Title: LOC100799213 Epimerase domain-containing protein, Glycine max

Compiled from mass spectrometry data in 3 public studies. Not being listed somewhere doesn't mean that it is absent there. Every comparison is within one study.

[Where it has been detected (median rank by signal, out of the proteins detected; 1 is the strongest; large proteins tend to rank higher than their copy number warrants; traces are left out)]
leaf: #2900 of 7200 (1 study)
alternative protein food: #2300 of 4300 (1 study)
root: #2900 of 5500 (1 study)